Bacteroides thetaiotaomicron BT_0676 (N-acetylglucosamine-6-phosphate deacetylase)

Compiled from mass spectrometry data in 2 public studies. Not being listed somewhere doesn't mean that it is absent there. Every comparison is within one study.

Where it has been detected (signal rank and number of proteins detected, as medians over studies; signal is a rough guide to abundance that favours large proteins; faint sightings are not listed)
cultured cells (Bacteroides thetaiotaomicron with Agathobacter rectalis) | no. 1100 of 2000 (1 study)
cultured cells | no. 1200 of 2000 (1 study)

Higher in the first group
Bacteroides thetaiotaomicron VPI-5482 cultures in minimal medium; mucin vs glucose as sole carbon source: quantified only in Mucin (n=3)